# AIFM1 Apoptosis inducing factor mitochondria associated 1, Sus scrofa

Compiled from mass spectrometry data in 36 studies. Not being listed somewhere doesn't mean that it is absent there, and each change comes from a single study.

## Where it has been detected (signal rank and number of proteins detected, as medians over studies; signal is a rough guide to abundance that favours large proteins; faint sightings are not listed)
• right ventricle	#59 of 5000 (1 study)
• left atrium	#68 of 5200 (1 study)
• left ventricle	#67 of 5000 (1 study)
• right atrium	#72 of 5200 (1 study)
• kidney	#120 of 3300 (1 study)
• heart	#96 of 1400 (1 study)
• anterior pituitary cells	#320 of 6400 (1 study)
• heart	#200 of 2400 (1 study)
• heart left ventricle	#230 of 2400 (2 studies, 140 to 320)
• bladder urothelium	#110 of 490 (1 study)
• longissimus dorsi muscle	#450 of 5100 (1 study)
• liver	#430 of 3700 (2 studies, 340 to 520)
• duodenum	#510 of 3500 (1 study)
• proximal colon	#520 of 3500 (1 study)
• distal colon	#520 of 3200 (1 study)
• pancreatic ductal organoids	#850 of 8300 (1 study)
• cecum	#620 of 3500 (1 study)
• vocal fold	#420 of 1600 (1 study)
• skeletal muscle	#450 of 1900 (2 studies, 380 to 530)
• glomerulus	#420 of 1400 (1 study)
• jejunum	#700 of 3500 (1 study)
• pancreas	#1000 of 6500 (2 studies, 940 to 1100)
• stomach fundus	#620 of 2400 (1 study)
• pituitary gland	#1100 of 6400 (1 study)
• stomach pylorus	#750 of 3000 (1 study)
• caudate nucleus	#1000 of 5100 (1 study)
• cerebral cortex	#950 of 4600 (1 study)
• lung	#1100 of 6100 (1 study)
• peripheral blood mononuclear cells	#770 of 2800 (1 study)
• endometrium	#1000 of 5100 (1 study)
• ileum	#850 of 3300 (1 study)
• oocytes	#630 of 1700 (1 study)
• IPEC-J2 cells	#760 of 2000 (1 study)
• IPEC-J2 cells (Sus scrofa with Salmonella enterica)	#800 of 2100 (1 study)
• granulosa cells	#1300 of 3700 (2 studies, 370 to 2100)
• breast	#1000 of 2200 (1 study)
• fermented sausage (Sus scrofa with Lactococcus lactis)	#1100 of 1900 (1 study)
• lung lower lobe	#1400 of 3200 (1 study)
• sperm	#880 of 1300 (1 study)
• lung upper lobe	#1400 of 2900 (1 study)
• sperm	#1200 of 1700 (1 study)
• lung	#2100 of 4600 (1 study)
• airway leukocytes	#1700 of 2400 (1 study)

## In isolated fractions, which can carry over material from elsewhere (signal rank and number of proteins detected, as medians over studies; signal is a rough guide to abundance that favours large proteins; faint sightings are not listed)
• gastric parietal cells, stimulation-associated vesicles	#120 of 2400 (1 study)
• gastric parietal cells, tubulovesicles	#140 of 2400 (1 study)
• liver, microsomes	#260 of 1600 (1 study)